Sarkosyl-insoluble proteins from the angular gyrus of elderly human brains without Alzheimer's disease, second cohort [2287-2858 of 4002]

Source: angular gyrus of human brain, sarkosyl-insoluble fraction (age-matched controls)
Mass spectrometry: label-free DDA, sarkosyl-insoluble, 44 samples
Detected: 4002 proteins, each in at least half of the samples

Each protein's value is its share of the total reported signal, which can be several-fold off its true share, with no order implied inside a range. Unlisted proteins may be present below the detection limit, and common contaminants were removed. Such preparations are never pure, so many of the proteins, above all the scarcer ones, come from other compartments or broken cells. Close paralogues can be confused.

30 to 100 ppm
ACAA1
ACOT7L
ACP2
ADA
ADAM23
ADARB2
ADH4
AGAP1
AK9
ANGPTL6
ANKRD24
ANKRD30B
ANP32B
AOX1
APOH
ARF4
ARFIP1
ARHGAP1
ARID4B
ASXL2
ATCAY
ATP13A4
ATP2B3
ATP5F1E
ATP5PD
ATRNL1
BANK1
BCHE
BDP1
BEND3
BRCA2
BST2
CACNA1D
CASK
CCDC73
CCDC74A
CCDC87
CD14
CDC42BPA
CDH15
CDR2
CDV3
CELSR3
CEP170
CEP41
CEP63
CFAP221
CFAP96
CIP2A
CLASP2
CNTN3
COL13A1
COL28A1
COL4A5
COL5A1
COL6A5
COL6A6
COPS8
COX6B1
CPNE2
CPNE4
CPZ
CRACDL
CRYBG3
CRYZL1
CST7
CUTC
DCUN1D1
DDX19A
DENND6A
DHTKD1
DIRAS2
DNAH10
DNAH6
DNAH7
DTNA
DYNLL2
EFHD1
EHD1
EIF3E
EIF3F
ELAVL1
EPHX2
ERICH3
ESRP2
ETV4
EVI2A
EVL
EVPL
EXOC7
F2
F3
FAM161B
FAM167A
FAM83B
FAU
FBXL18
FIS1
FOXN2
FRZB
GADD45GIP1
GAK
GALC
GARIN4
GAS8
GBP1
GCN1
GCSH
GDAP1
GIT1
GM2A
GNAS
GNG13
GNG4
GPNMB
HERC2
HLA-B
HMCN2
HMGN2
HMGXB3
HOPX
HPCA
HRG
HSP90AB4P
HSPA6
HYI
IGHV1-3
IGHV3-74
IGHV6-1
IGKV1-12
IGKV1-9
IGKV1D-33
IGKV1D-43
IGKV2D-24
IGKV3D-20
IGLV3-21
IGLV3-25
IGLV6-57
INCENP
INO80B
IQANK1
IQSEC1
ITGB2
ITIH3
JPH4
KANSL1L
KCNAB1
KCNQ3
KDM2A
KDM2B
KIF6
KIFC3
LDHAL6B
LGI1
LGR6
LPA
LRPPRC
LSM2
LYST
MADD
MAPK9
MARS1
MAST4
MDGA1
METTL26
MICALL1
MLF2
MPDZ
MPZL1
MRPL23
MRPL28
MRPL38
MRPL49
MRPL50
MS4A10
MSRA
MT3
MTCL3
MYCBP2
MYL12B
MYO10
MYO18A
NAGA
NCKIPSD
NDUFB9
NDUFS4
NDUFS7
NEK5
NFU1
NOM1
NOS3
NOTCH3
NOVA2
NPTXR
OCRL
ODF2L
PALS2
PC
PDE9A
PGAM4
PI16
PI4K2A
PIP4K2B
PKD2
PLAA
PLCB4
PLEKHB1
PNPLA7
PPARG
PPFIA3
PPM1J
PPP1R12C
PPP1R14A
PPP2R5E
PRR35
PRRC2C
PSME2
PSMF1
PTF1A
PWWP4
QKI
RAB12
RAB26
RAB31
RAB37
RAB3GAP2
RABEP1
RABGGTB
RACGAP1
RALB
RANBP17
RASA1
RASAL1
RBFOX2
RCN1
RELN
RENBP
REV3L
RMDN3
RNASE1
RNF20
RPL10
RPL10A
RPL18A
RPL23
RPL31
RPL36AL
RPLP0
RPS14
RPTOR
RRAD
RYR1
SARS2
SCAMP1
SCCPDH
SCG2
SCUBE2
SEC13
SLC22A17
SLC25A11
SLC2A3
SLC6A1
SMC3
SMC4
SMOC1
SNX25
SPON1
SRSF4
SUPT6H
SYDE2
SYTL2
TAF15
TANC2
TBC1D22B
TDRD9
TEKT5
TENM3
THBS4
THUMPD1
TIGAR
TMEM245
TMPRSS15
TOMM70
TOP2A
TRIM41
TRIM72
TRIP10
TSC22D1
TSG101
TTBK1
TXNL4A
UBE2D3
UBQLN1
UIMC1
UPF2
UQCRC1
VAMP1
VTA1
VWA5A
WASF3
WDR3
WDR37
WIZ
WNK2
WNK4
YTHDC2
ZAP70
ZC2HC1A
ZCCHC18
ZFY
ZHX2
ZNF106
ZNF207
ZNF609

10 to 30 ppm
ABRAXAS2
ACBD7
ADGRF4
ADSL
AIFM3
AKR1C3
AMPD3
ANAPC2
ARFGEF2
ARFGEF3
ARHGAP10
ARHGAP17
ARMCX4
ARMT1
ART3
ART4
AS3MT
ATF7IP2
ATP5IF1
ATXN2
ATXN2L
BAZ2B
BCL2L13
BEX2
BLTP3B
C4BPB
CADPS2
CARM1
CAVIN1
CCDC14
CCDC186
CCNB3
CCNK
CD151
CDCA3
CDK12
CDK16
CDKN1B
CEMIP2
CEP135
CFAP263
CLPX
COBLL1
COL19A1
COL4A1
CREBZF
CSNK2B
DAPK3
DCTN6
DDX47
DDX5
DHX15
DIAPH1
DICER1
DKC1
DMD
DNAH17
DRP2
EEF1E1
EEFSEC
EHD2
EHF
EIF6
ELMO3
EMID1
ENDOD1
EPS8L3
ERAP1
EVC2
EXOC6B
FAAP100
FADS2B
FAM98B
FCN2
FER1L4
FHDC1
FILIP1
FRMPD1
FSD1L
FYN
GATB
GDF11
GMCL1
GMIP
GNA14
GOLGA8A
GPCPD1
GPR19
GPT
GRK1
GSDMA
GTPBP2
GUK1
H1-3
HDDC3
HDGFL2
HEATR5B
HESX1
HNRNPUL2
IDS
IFT122
IGHV1-69
IGKV1D-13
IGLC7
IGLV8-61
IMPG2
KCNA2
KCND1
KCNH5
KDM4C
KDM5D
KDM6A
KIF4B
KIF7
KLHL22
LGALS7
LPP
LSG1
LUM
LYPLAL1
MAGEB3
MAP1S
MCCC1
MCTS1
MCUR1
MED8
METAP2
MGAT1
MGAT3
MKX
MORC3
MPP1
MRPL34
MRPS15
MRPS18A
MTDH
MUC19
MYO15A
MYO18B
NAA15
NAP1L5
NBEAL1
NCOA7
NDUFA2
NDUFA5
NDUFA9
NDUFB8
NKRF
NLRP5
NME2P1
NPM2
NT5C
NT5C3A
NTRK2
NUP153
NYNRIN
OLFML3
OSGEP
OXSM
P2RY12
PALM3
PBXIP1
PCBD2
PCYT1A
PEX1
PFDN1
PIPOX
PKP1
PPIAL4H
PPIP5K1
PPM1F
PPP1CC
PPP2R2D
PRAM1
PRKRA
PRPS2
PRR36
PSMD10
PSMD13
PSMD4
PSMD6
PTPRG
PYCR3
RAB23
RAD23A
RALY
RANBP2
RANGAP1
RBBP4
RBBP9
RCOR1
RCSD1
REXO1
ROBO2
RP2
RPL9
RPS20
RPS5
RRP36
S100A10
SAR1B
SARNP
SCP2
SEZ6L
SH2B1
SHANK3
SHMT1
SIPA1L1
SLC25A6
SMAP1
SMAP2
SMARCD3
SMPD1
SNX1
SORBS3
SPATS2
SPEG
SPIRE2
SRFBP1
SRP9
SRPX
STXBP5
TBC1D30
TBK1
TCEAL5
TCEAL6
TEX35
THYN1
TNIK
TNRC6A
TOP1
TRIM28
TTC23L
TTLL7
TTLL9
TUBA1C
TXNRD2
TYMP
UBA6
UBB
UBE2I
UBE4B
UCHL3
USP15
USP54
VPS52
WASHC5
WDR11
WDR13
WDR48
WDR74
WDR87
WIPF2
WWC3
XYLB
ZER1
ZNF408
ZRANB2